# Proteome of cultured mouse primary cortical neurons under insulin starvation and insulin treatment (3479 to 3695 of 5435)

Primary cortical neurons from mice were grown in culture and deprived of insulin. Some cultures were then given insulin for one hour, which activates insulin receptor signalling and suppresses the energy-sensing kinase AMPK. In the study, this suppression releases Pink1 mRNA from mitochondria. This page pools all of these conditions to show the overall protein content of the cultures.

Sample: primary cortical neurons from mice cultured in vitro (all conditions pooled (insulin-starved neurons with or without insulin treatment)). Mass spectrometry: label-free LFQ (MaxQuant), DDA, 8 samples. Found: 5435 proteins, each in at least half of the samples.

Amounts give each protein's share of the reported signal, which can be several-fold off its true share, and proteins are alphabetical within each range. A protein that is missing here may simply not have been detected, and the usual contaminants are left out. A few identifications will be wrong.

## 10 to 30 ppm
5031439G07Rik; Aatf; Abraxas2; Acbd6; Acsbg1; Actr3b; Adissp; Ahsa2; Akap9; Aldh8a1; Alg9; Als2; Anapc4; Apeh; Arfgef1; Arhgap32; Atrn; Atxn2; Babam1; Baiap2; Bcat2; Bcl2l1; Bcl7a.
Bmi1; Bmpr2; Bop1; Bsn; Cand2; Capn5; Caskin1; Ccdc124; Ccdc177; Ccdc93; Ccny; Celf3; Celf6; Chchd1; Ciao2b; Clcc1; Clcn4; Clip3; Clk3; Clvs1; Cox20; Cox7a2l; Cpt2.
Csdc2; Csrp2; Ctdspl2; Ctps2; Dcp1a; Ddi2; Ddt; Ddx54; Degs1; Dhfr; Dhodh; Dhrs7b; Dhx29; Diablo; Dis3; Dnajc9; Dnph1; Dus3l; Dzip3; Ebna1bp2; Efnb2; Elovl4; Emc6.
Epb41l2; Erap1; Ero1a; Fam120c; Fchsd2; Fdxr; Fez1; Flnb; Fry; Gbp6; Gda; Gmpr2; Golga3; Golga5; Golga7; Gopc; Gpaa1; Gpc4; Gpx7; Gripap1; Gsdme; Gtf3c3; Gtf3c5.
Heatr1; Hecw1; Hikeshi; Hmox1; Iba57; Igsf21; Ints3; Itga6; Itpr1; Iws1; Jakmip1; Kdsr; Kiaa0513; Lars2; Limch1; Lrr1; Maged1; Mark2; Mpzl1; Mrpl32; Mrps18c; Mtif2; Nck2.
Ndufaf3; Noc2l; Nop16; Notch1; Nptxr; Ntmt1; Nudcd2; Nxn; Pbx1; Pdk2; Pdzd8; Pelo; Pes1; Phip; Pi4k2a; Pin4; Pkn1; Plod3; Plxnd1; Poglut2; Ppp2r1b; Ppp4c; Prcp.
Prps2; Ptbp3; Ptpn4; Ptpn5; Ptrhd1; Pwp2; Rab24; Rapgef4; Rasgrp2; Rbm4b/Rbm4; Rbsn; Rfx3; Rigi; Riox1; Ripor1; Rnf11; Rnf114; Rtl8b; Rtn4rl2; Rufy2; Rundc3b; Scg5; Scube1.
Sec14l1; Septin8; Sez6l; Sigmar1; Slc25a23; Slk; Smarca2; Smpd2; Smyd5; Snf8; Snx30; Snx5; Sos1; Specc1l; Spns1; Spock2; Stag1; Stk4; Stxbp5; Surf1; Syap1; Syt11; Syt5.
Tbl3; Tdg; Tex264; Tgfbrap1; Tmed3; Tmem143; Tram1l1; Trmt10c; Tsc2; Tub; Tubgcp3; Txnl4a; Ubxn7; Ufsp2; Ugdh; Uros; Utp15; Vps37b; Vps8; Wdr26; Wdr36; Wdr81; Wiz.
Wrnip1; Wtap; Xrcc1; Yars2; Yipf3; Zc3h15; Zc3h4; Zmynd8; Znf385a; Zwint.